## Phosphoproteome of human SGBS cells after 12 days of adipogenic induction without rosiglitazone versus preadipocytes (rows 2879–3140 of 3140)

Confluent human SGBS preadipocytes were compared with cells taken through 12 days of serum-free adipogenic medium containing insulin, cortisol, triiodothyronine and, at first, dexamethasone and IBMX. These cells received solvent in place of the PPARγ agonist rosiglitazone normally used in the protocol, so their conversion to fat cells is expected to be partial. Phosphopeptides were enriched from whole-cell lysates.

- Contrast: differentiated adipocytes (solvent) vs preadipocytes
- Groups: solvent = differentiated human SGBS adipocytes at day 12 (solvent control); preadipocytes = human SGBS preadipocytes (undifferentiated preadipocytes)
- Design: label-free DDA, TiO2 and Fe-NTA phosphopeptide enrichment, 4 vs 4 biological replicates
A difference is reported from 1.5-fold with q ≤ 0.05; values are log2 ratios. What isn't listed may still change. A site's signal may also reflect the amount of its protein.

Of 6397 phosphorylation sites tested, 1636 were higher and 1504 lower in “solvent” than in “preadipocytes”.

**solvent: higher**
Gene	Residue	Accession	Name	Log2 fold change	q
PACS1	S493 and/or S495	Q6VY07	Phosphofurin acidic cluster sorting protein 1	+0.9	0.05
SPTBN1	S2161	Q01082	Spectrin beta chain, non-erythrocytic 1	+0.9	0.03
TCEAL4	S102 and/or S108	Q96EI5	Transcription elongation factor A protein-like 4	+0.9	0.005
MICALL2	S153	Q8IY33	MICAL-like protein 2	+0.9	0.04
MAPKBP1	S868	O60336	Mitogen-activated protein kinase-binding protein 1	+0.9	0.04
HUWE1	T2889	Q7Z6Z7	E3 ubiquitin-protein ligase HUWE1	+0.9	0.007
PPFIBP1	S579	Q86W92	Liprin-beta-1	+0.9	0.03
PPP4R3B	T453 and/or T454	Q5MIZ7	Serine/threonine-protein phosphatase 4 regulatory subunit 3B	+0.9	0.007
PCIF1	S30	Q9H4Z3	mRNA (2'-O-methyladenosine-N(6)-)-methyltransferase	+0.9	0.01
TOP2B	S1581	Q02880	DNA topoisomerase 2-beta	+0.9	0.03
LARP6	T69 and/or T70	Q9BRS8	La-related protein 6	+0.9	0.04
TOP2B	T1575	Q02880	DNA topoisomerase 2-beta	+0.9	0.02
EPS8L2	S480	Q9H6S3	Epidermal growth factor receptor kinase substrate 8-like protein 2	+0.9	0.01
PAK4	S97 and/or S99 and/or S104	O96013	Serine/threonine-protein kinase PAK 4	+0.9	0.03
DYNC1H1	S4368	Q14204	Cytoplasmic dynein 1 heavy chain 1	+0.9	0.002
SPAG9	S733	O60271	C-Jun-amino-terminal kinase-interacting protein 4	+0.9	0.0005
NFIC	S333	P08651	Nuclear factor 1 C-type	+0.9	0.001
MINK1	S782	Q8N4C8	Misshapen-like kinase 1	+0.9	0.03
PI4KB	S428	Q9UBF8	Phosphatidylinositol 4-kinase beta	+0.9	0.005
TNXA	S142	Q16473	Putative tenascin-XA	+0.9	0.02
WDR70	S638	Q9NW82	WD repeat-containing protein 70	+0.9	0.03
ARAP1	S229	Q96P48	Arf-GAP with Rho-GAP domain, ANK repeat and PH domain-containing protein 1	+0.9	0.008
PARN	S619	O95453	Poly(A)-specific ribonuclease PARN	+0.9	0.02
VIM	T426	P08670	Vimentin	+0.9	0.004
ANK2	S3793	Q01484	Ankyrin-2	+0.9	0.01
PACS2	S416	Q86VP3	Phosphofurin acidic cluster sorting protein 2	+0.9	0.004
PRRC2A	S380	P48634	Protein PRRC2A	+0.9	0.02
AKAP12	S629	Q02952	A-kinase anchor protein 12	+0.9	0.04
PLEKHO2	T232	Q8TD55	Pleckstrin homology domain-containing family O member 2	+0.9	0.02
DNTTIP1	S161	Q9H147	Deoxynucleotidyltransferase terminal-interacting protein 1	+0.9	0.04
BCR	S122	P11274	Breakpoint cluster region protein	+0.9	0.02
MYO9B	S1405	Q13459	Unconventional myosin-IXb	+0.9	0.03
DBN1	S341	Q16643	Drebrin	+0.9	0.002
DDX1	S481	Q92499	ATP-dependent RNA helicase DDX1	+0.9	0.04
DENND4A	S1511	Q7Z401	C-myc promoter-binding protein	+0.9	0.02
WNK1	S2029	Q9H4A3	Serine/threonine-protein kinase WNK1	+0.9	0.01
ZCCHC8	S598	Q6NZY4	Zinc finger CCHC domain-containing protein 8	+0.9	0.02
REPS1	S558	Q96D71	RalBP1-associated Eps domain-containing protein 1	+0.9	0.02
MPRIP	S977	Q6WCQ1	Myosin phosphatase Rho-interacting protein	+0.9	0.01
BCAR3	S375	O75815	Breast cancer anti-estrogen resistance protein 3	+0.9	0.02
TNKS1BP1	S672	Q9C0C2	182 kDa tankyrase-1-binding protein	+0.9	0.005
DENND4A	S1587	Q7Z401	C-myc promoter-binding protein	+0.9	0.03
ZNF446	S137	Q9NWS9	Zinc finger protein 446	+0.9	0.008
STX7	S129	O15400	Syntaxin-7	+0.9	0.03
FLNC	T2446	Q14315	Filamin-C	+0.9	0.02
WNK1	S2027	Q9H4A3	Serine/threonine-protein kinase WNK1	+0.9	0.01
ARHGEF17	T574	Q96PE2	Rho guanine nucleotide exchange factor 17	+0.9	0.02
MAP1B	S1797	P46821	Microtubule-associated protein 1B	+0.9	0.01
AHNAK	S5763	Q09666	Neuroblast differentiation-associated protein AHNAK	+0.9	0.004
MAP1B	S891	P46821	Microtubule-associated protein 1B	+0.9	0.009
ACACA	S1257	Q13085	Acetyl-CoA carboxylase 1	+0.9	0.008
LMNA	S615	P02545	Prelamin-A/C	+0.9	0.03
DBN1	T335	Q16643	Drebrin	+0.9	0.008
AHNAK	S5841	Q09666	Neuroblast differentiation-associated protein AHNAK	+0.9	0.002
CALD1	S129 and/or S131	Q05682	Caldesmon	+0.8	0.03
STRN4	S276	Q9NRL3	Striatin-4	+0.8	0.04
AKAP12	T289	Q02952	A-kinase anchor protein 12	+0.8	0.03
KATNIP	S453	O60303	Katanin-interacting protein	+0.8	0.03
ZNF687	S1057	Q8N1G0	Zinc finger protein 687	+0.8	0.01
ANK2	S34	Q01484	Ankyrin-2	+0.8	0.004
PHLDB2	S980	Q86SQ0	Pleckstrin homology-like domain family B member 2	+0.8	0.05
DENND1A	S592	Q8TEH3	DENN domain-containing protein 1A	+0.8	0.003
GNL1	T50	P36915	Guanine nucleotide-binding protein-like 1	+0.8	0.04
SPEN	S190	Q96T58	Msx2-interacting protein	+0.8	0.02
RIOK1	S22	Q9BRS2	Serine/threonine-protein kinase RIO1	+0.8	0.007
PPP1R18	S133	Q6NYC8	Phostensin	+0.8	0.01
EIF4G2	T508	P78344	Eukaryotic translation initiation factor 4 gamma 2	+0.8	0.005
SYNPO2	T723	Q9UMS6	Synaptopodin-2	+0.8	0.02
ARHGEF11	S633	O15085	Rho guanine nucleotide exchange factor 11	+0.8	0.02
TBC1D10B	S132	Q4KMP7	TBC1 domain family member 10B	+0.8	0.006
ZNF609	S758	O15014	Zinc finger protein 609	+0.8	0.04
USP8	T577	P40818	Ubiquitin carboxyl-terminal hydrolase 8	+0.8	0.03
TGFB1I1	S9	O43294	Transforming growth factor beta-1-induced transcript 1 protein	+0.8	0.05
GTF3C3	S43	Q9Y5Q9	General transcription factor 3C polypeptide 3	+0.8	0.006
WDR20	S434	Q8TBZ3	WD repeat-containing protein 20	+0.8	0.005
CLASP2	S955	O75122	CLIP-associating protein 2	+0.8	0.04
DENND4A	S1589	Q7Z401	C-myc promoter-binding protein	+0.8	0.02
AP1M1	S158	Q9BXS5	AP-1 complex subunit mu-1	+0.8	0.01
AHNAK	T5839	Q09666	Neuroblast differentiation-associated protein AHNAK	+0.8	0.03
NUCB1	T372	Q02818	Nucleobindin-1	+0.8	0.004
TNS1	S1088 and/or S1092	Q9HBL0	Tensin-1	+0.8	0.03
CCM2	T239	Q9BSQ5	Cerebral cavernous malformations 2 protein	+0.8	0.03
MAP4	S280	P27816	Microtubule-associated protein 4	+0.8	0.005
RETREG3	S26	Q86VR2	Reticulophagy regulator 3	+0.8	0.02
AKAP12	S627	Q02952	A-kinase anchor protein 12	+0.8	0.01
MPRIP	T970	Q6WCQ1	Myosin phosphatase Rho-interacting protein	+0.8	0.009
TNKS1BP1	S872	Q9C0C2	182 kDa tankyrase-1-binding protein	+0.8	0.003
TNS1	S983	Q9HBL0	Tensin-1	+0.8	0.04
NFIC	S339	P08651	Nuclear factor 1 C-type	+0.8	0.004
CTNNA1	T654	P35221	Catenin alpha-1	+0.8	0.003
GFPT1	T262 and/or T263	Q06210	Glutamine--fructose-6-phosphate aminotransferase [isomerizing] 1	+0.8	0.01
AKAP11	S448	Q9UKA4	A-kinase anchor protein 11	+0.8	0.03
OSTM1	T324	Q86WC4	Osteopetrosis-associated transmembrane protein 1	+0.8	0.01
AHNAK	S5731	Q09666	Neuroblast differentiation-associated protein AHNAK	+0.8	0.006
GNL1	S51	P36915	Guanine nucleotide-binding protein-like 1	+0.8	0.02
TSC22D4	S225	Q9Y3Q8	TSC22 domain family protein 4	+0.8	0.03
JCAD	S1123	Q9P266	Junctional cadherin 5-associated protein	+0.8	0.03
AP3D1	T826	O14617	AP-3 complex subunit delta-1	+0.8	0.005
CAST	S575	P20810	Calpastatin	+0.8	0.05
NECTIN2	T410	Q92692	Nectin-2	+0.8	0.02
FGD1	S116	P98174	FYVE, RhoGEF and PH domain-containing protein 1	+0.8	0.03
PHLDB1	S563	Q86UU1	Pleckstrin homology-like domain family B member 1	+0.8	0.005
GMPR2	S28	Q9P2T1	GMP reductase 2	+0.7	0.03
FRMD8	S439	Q9BZ67	FERM domain-containing protein 8	+0.7	0.01
CNPY2	S115	Q9Y2B0	Protein canopy homolog 2	+0.7	0.05
PI4K2A	S47	Q9BTU6	Phosphatidylinositol 4-kinase type 2-alpha	+0.7	0.005
DPYSL3	S522	Q14195	Dihydropyrimidinase-related protein 3	+0.7	0.004
MTCL1	S776	Q9Y4B5	Microtubule cross-linking factor 1	+0.7	0.03
PRKAR2A	S99	P13861	cAMP-dependent protein kinase type II-alpha regulatory subunit	+0.7	0.002
AP1M1	T154	Q9BXS5	AP-1 complex subunit mu-1	+0.7	0.02
TSC22D4	S233	Q9Y3Q8	TSC22 domain family protein 4	+0.7	0.04
CAMSAP2	S464	Q08AD1	Calmodulin-regulated spectrin-associated protein 2	+0.7	0.02
REPS1	S537	Q96D71	RalBP1-associated Eps domain-containing protein 1	+0.7	0.02
PELP1	S481	Q8IZL8	Proline-, glutamic acid- and leucine-rich protein 1	+0.7	0.03
PTPN23	S1123	Q9H3S7	Tyrosine-protein phosphatase non-receptor type 23	+0.7	0.02
RAPGEF2	S1022	Q9Y4G8	Rap guanine nucleotide exchange factor 2	+0.7	0.05
MAP7D1	S93	Q3KQU3	MAP7 domain-containing protein 1	+0.7	0.01
DIS3L2	S875	Q8IYB7	DIS3-like exonuclease 2	+0.7	0.01
AP3D1	S829	O14617	AP-3 complex subunit delta-1	+0.7	0.004
NUP88	S35	Q99567	Nuclear pore complex protein Nup88	+0.7	0.03
MYH9	S1714	P35579	Myosin-9	+0.7	0.03
PACSIN3	S354	Q9UKS6	Protein kinase C and casein kinase substrate in neurons protein 3	+0.7	0.02
ABCF1	T108	Q8NE71	ATP-binding cassette sub-family F member 1	+0.7	0.02
ARHGEF17	S461 and/or S463	Q96PE2	Rho guanine nucleotide exchange factor 17	+0.7	0.02
CDC42EP4	S292 and/or S295	Q9H3Q1	Cdc42 effector protein 4	+0.7	0.01
MAP7D1	S116	Q3KQU3	MAP7 domain-containing protein 1	+0.7	0.02
KPNA6	S6	O60684	Importin subunit alpha-7	+0.7	0.008
REPS1	T544	Q96D71	RalBP1-associated Eps domain-containing protein 1	+0.7	0.02
CTNNA1	S655	P35221	Catenin alpha-1	+0.7	0.005
STUB1	S19	Q9UNE7	E3 ubiquitin-protein ligase CHIP	+0.7	0.02
MYO1C	S408 and/or S410	O00159	Unconventional myosin-Ic	+0.7	0.006
TNS1	S1418	Q9HBL0	Tensin-1	+0.7	0.01
EHBP1L1	S285	Q8N3D4	EH domain-binding protein 1-like protein 1	+0.7	0.005
NUMA1	S1757	Q14980	Nuclear mitotic apparatus protein 1	+0.7	0.03
CDC42BPB	S1690	Q9Y5S2	Serine/threonine-protein kinase MRCK beta	+0.7	0.01
WDR44	T219	Q5JSH3	WD repeat-containing protein 44	+0.7	0.03
NCOR2	S215	Q9Y618	Nuclear receptor corepressor 2	+0.7	0.04
TFIP11	S59	Q9UBB9	Tuftelin-interacting protein 11	+0.7	0.01
ARHGEF11	S1480	O15085	Rho guanine nucleotide exchange factor 11	+0.7	0.03
SRSF11	S456	Q05519	Serine/arginine-rich splicing factor 11	+0.7	0.02
PBRM1	T9	Q86U86	Protein polybromo-1	+0.7	0.02
STUB1	S23	Q9UNE7	E3 ubiquitin-protein ligase CHIP	+0.7	0.04
AHNAK	S210	Q09666	Neuroblast differentiation-associated protein AHNAK	+0.7	0.05
TAGLN2	S163	P37802	Transgelin-2	+0.7	0.05
ARHGEF17	S395	Q96PE2	Rho guanine nucleotide exchange factor 17	+0.7	0.03
IGFBP3	S192	P17936	Insulin-like growth factor-binding protein 3	+0.7	0.02
SCAF1	S874	Q9H7N4	Splicing factor, arginine/serine-rich 19	+0.7	0.05
ENTR1	S240 and/or S247	Q96C92	Endosome-associated-trafficking regulator 1	+0.7	0.04
MAP1S	S731	Q66K74	Microtubule-associated protein 1S	+0.7	0.01
EEF1B2	S43	P24534	Elongation factor 1-beta	+0.7	0.04
LRRC47	T510	Q8N1G4	Leucine-rich repeat-containing protein 47	+0.7	0.02
RMDN3	S46	Q96TC7	Regulator of microtubule dynamics protein 3	+0.7	0.02
PTPN23	S1126	Q9H3S7	Tyrosine-protein phosphatase non-receptor type 23	+0.7	0.009
ABCF1	S109	Q8NE71	ATP-binding cassette sub-family F member 1	+0.6	0.03
ASPSCR1	S500	Q9BZE9	Tether containing UBX domain for GLUT4	+0.6	0.04
PRR15	S49	Q8IV56	Proline-rich protein 15	+0.6	0.005
SH2B1	S126	Q9NRF2	SH2B adapter protein 1	+0.6	0.009
REPS1	T539	Q96D71	RalBP1-associated Eps domain-containing protein 1	+0.6	0.03
VIM	S83	P08670	Vimentin	+0.6	0.01
PDE8A	S457	O60658	High affinity cAMP-specific and IBMX-insensitive 3',5'-cyclic phosphodiesterase 8A	+0.6	0.04
PPFIBP2	S363	Q8ND30	Liprin-beta-2	+0.6	0.03
SCAF1	S548 and/or S552	Q9H7N4	Splicing factor, arginine/serine-rich 19	+0.6	0.01
CDC42BPB	S1693	Q9Y5S2	Serine/threonine-protein kinase MRCK beta	+0.6	0.01
DVL3	S112	Q92997	Segment polarity protein dishevelled homolog DVL-3	+0.6	0.01
CDC42BPB	S1686	Q9Y5S2	Serine/threonine-protein kinase MRCK beta	+0.6	0.01
CDK12	S1082	Q9NYV4	Cyclin-dependent kinase 12	+0.6	0.04
HSF1	T357 and/or T369	Q00613	Heat shock factor protein 1	+0.6	0.04
RBMX	S332	P38159	RNA-binding motif protein, X chromosome	+0.6	0.03
GFPT1	S261	Q06210	Glutamine--fructose-6-phosphate aminotransferase [isomerizing] 1	+0.6	0.02
MAP1B	S1785	P46821	Microtubule-associated protein 1B	+0.6	0.03
RPTOR	T865	Q8N122	Regulatory-associated protein of mTOR	+0.6	0.04
STRN3	S257	Q13033	Striatin-3	+0.6	0.05
UBR4	S2912	Q5T4S7	E3 ubiquitin-protein ligase UBR4	+0.6	0.04
SPECC1L	S226	Q69YQ0	Cytospin-A	+0.6	0.03
HSPB1	S199	P04792	Heat shock protein beta-1	+0.6	0.03
NFIC	S343	P08651	Nuclear factor 1 C-type	+0.6	0.05
WDR77	T5	Q9BQA1	Methylosome protein WDR77	+0.6	0.03
SRRM2	S1112	Q9UQ35	Serine/arginine repetitive matrix protein 2	+0.6	0.02
COASY	S178	Q13057	Bifunctional coenzyme A synthase	+0.6	0.04

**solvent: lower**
Gene	Site	Protein id	Protein	Log2 fold change	q
BAG6	S973	P46379	Large proline-rich protein BAG6	-0.8	0.01
IWS1	S329 and/or S333	Q96ST2	Protein IWS1 homolog	-0.8	0.01
NRBP2	T411	Q9NSY0	Nuclear receptor-binding protein 2	-0.8	0.01
NES	S768	P48681	Nestin	-0.8	0.02
PRCC	S159	Q92733	Proline-rich protein PRCC	-0.8	0.001
SRRM1	S781	Q8IYB3	Serine/arginine repetitive matrix protein 1	-0.8	0.01
ATAD3C	S251	Q5T2N8	ATPase family AAA domain-containing protein 3C	-0.8	0.02
MROH9	S354 and/or S357	Q5TGP6	Maestro heat-like repeat-containing protein family member 9	-0.8	0.02
YAP1	S109	P46937	Transcriptional coactivator YAP1	-0.8	0.009
SH3BP2	S416	P78314	SH3 domain-binding protein 2	-0.8	0.01
MTPN	T31	P58546	Myotrophin	-0.8	0.04
BAG3	S386	O95817	BAG family molecular chaperone regulator 3	-0.8	0.02
TJP1	S1617	Q07157	Tight junction protein 1	-0.8	0.002
RFX5	S185	P48382	DNA-binding protein RFX5	-0.7	0.006
YAP1	T110	P46937	Transcriptional coactivator YAP1	-0.7	0.01
CCDC86	S113	Q9H6F5	Coiled-coil domain-containing protein 86	-0.7	0.003
NSRP1	S33	Q9H0G5	Nuclear speckle splicing regulatory protein 1	-0.7	0.01
FOXK1	S420	P85037	Forkhead box protein K1	-0.7	0.001
HDGFL2	S633	Q7Z4V5	Hepatoma-derived growth factor-related protein 2	-0.7	0.03
CTTNBP2NL	S484	Q9P2B4	CTTNBP2 N-terminal-like protein	-0.7	0.04
REPS1	S562	Q96D71	RalBP1-associated Eps domain-containing protein 1	-0.7	0.01
TLE3	T334	Q04726	Transducin-like enhancer protein 3	-0.7	0.04
PRRC2C	S1545	Q9Y520	Protein PRRC2C	-0.7	0.02
HNRNPK	S284	P61978	Heterogeneous nuclear ribonucleoprotein K	-0.7	0.03
CEP170	S354	Q5SW79	Centrosomal protein of 170 kDa	-0.7	0.03
SMAP	S17	O00193	Small acidic protein	-0.7	0.005
ZHX3	S945	Q9H4I2	Zinc fingers and homeoboxes protein 3	-0.7	0.008
PPP1R12C	S509	Q9BZL4	Protein phosphatase 1 regulatory subunit 12C	-0.7	0.05
YBX1	S176	P67809	Y-box-binding protein 1	-0.7	0.03
IRF2BP2	S457	Q7Z5L9	Interferon regulatory factor 2-binding protein 2	-0.7	0.04
DAXX	S688	Q9UER7	Death domain-associated protein 6	-0.7	0.04
HSF1	S307	Q00613	Heat shock factor protein 1	-0.7	0.03
YBX1	S165	P67809	Y-box-binding protein 1	-0.7	0.04
PXN	S85	P49023	Paxillin	-0.7	0.04
FOXK1	T436	P85037	Forkhead box protein K1	-0.7	0.01
SRRM2	S2044 and/or S2046	Q9UQ35	Serine/arginine repetitive matrix protein 2	-0.7	0.005
DHX9	S87	Q08211	ATP-dependent RNA helicase A	-0.7	0.03
IRF2BP2	S460	Q7Z5L9	Interferon regulatory factor 2-binding protein 2	-0.7	0.008
ABI1	S187	Q8IZP0	Abl interactor 1	-0.7	0.04
AP3B1	S276	O00203	AP-3 complex subunit beta-1	-0.7	0.01
ATF2	S328	P15336	Cyclic AMP-dependent transcription factor ATF-2	-0.7	0.03
CDC42BPA	S1721	Q5VT25	Serine/threonine-protein kinase MRCK alpha	-0.7	0.05
AHNAK2	S280	Q8IVF2	Protein AHNAK2	-0.7	0.02
FLNA	S2576	P21333	Filamin-A	-0.7	0.04
PRRC2C	S1544	Q9Y520	Protein PRRC2C	-0.7	0.03
BCLAF1	S290	Q9NYF8	Bcl-2-associated transcription factor 1	-0.7	0.03
MAP7D1	S113	Q3KQU3	MAP7 domain-containing protein 1	-0.7	0.007
ZMYND8	S425	Q9ULU4	MYND-type zinc finger-containing chromatin reader ZMYND8	-0.7	0.05
MAP1A	S986	P78559	Microtubule-associated protein 1A	-0.7	0.02
SCAF8	S617	Q9UPN6	SR-related and CTD-associated factor 8	-0.7	0.01
LARP1B	S343	Q659C4	La-related protein 1B	-0.7	0.04
PTGES3	S148	Q15185	Prostaglandin E synthase 3	-0.7	0.02
ARHGAP17	S676	Q68EM7	Rho GTPase-activating protein 17	-0.7	0.02
ARHGAP17	T679	Q68EM7	Rho GTPase-activating protein 17	-0.7	0.01
SH3BP5L	S343	Q7L8J4	SH3 domain-binding protein 5-like	-0.7	0.02
NACA	S166	Q13765	Nascent polypeptide-associated complex subunit alpha	-0.7	0.007
TJP1	S912	Q07157	Tight junction protein 1	-0.7	0.01
SRRM2	S2032 and/or T2034	Q9UQ35	Serine/arginine repetitive matrix protein 2	-0.7	0.003
TCOF1	S381	Q13428	Treacle protein	-0.6	0.01
TMF1	S344	P82094	TATA element modulatory factor	-0.6	0.02
IRF2BP1	S66	Q8IU81	Interferon regulatory factor 2-binding protein 1	-0.6	0.02
CCDC9	T381 and/or T385	Q9Y3X0	Coiled-coil domain-containing protein 9	-0.6	0.03
GOLGA4	S41	Q13439	Golgin subfamily A member 4	-0.6	0.03
SRRM2	S876	Q9UQ35	Serine/arginine repetitive matrix protein 2	-0.6	0.01
YAP1	T119	P46937	Transcriptional coactivator YAP1	-0.6	0.03
RBM6	S362	P78332	RNA-binding protein 6	-0.6	0.02
FOXK1	S416	P85037	Forkhead box protein K1	-0.6	0.005
APBA3	S9 and/or S11	O96018	Amyloid-beta A4 precursor protein-binding family A member 3	-0.6	0.03
SPECC1	S131	Q5M775	Cytospin-B	-0.6	0.04
OGFR	S378	Q9NZT2	Opioid growth factor receptor	-0.6	0.02
USP10	S576	Q14694	Ubiquitin carboxyl-terminal hydrolase 10	-0.6	0.02
PTGES3	S151	Q15185	Prostaglandin E synthase 3	-0.6	0.02
ESS2	S292	Q96DF8	Splicing factor ESS-2 homolog	-0.6	0.03
EAF1	S158	Q96JC9	ELL-associated factor 1	-0.6	0.05
CEP43	S156	O95684	Centrosomal protein 43	-0.6	0.02
NME1	S120	P15531	Nucleoside diphosphate kinase A	-0.6	0.02
SH2D4A	S315	Q9H788	SH2 domain-containing protein 4A	-0.6	0.04
EIF2A	S503	Q9BY44	Eukaryotic translation initiation factor 2A	-0.6	0.004
BNIP2	S114	Q12982	BCL2/adenovirus E1B 19 kDa protein-interacting protein 2	-0.6	0.05
FOXK1	S441	P85037	Forkhead box protein K1	-0.6	0.01
FOXK1	S445	P85037	Forkhead box protein K1	-0.6	0.02
EEF1B2	S106	P24534	Elongation factor 1-beta	-0.6	0.004
ETV6	S22	P41212	Transcription factor ETV6	-0.6	0.04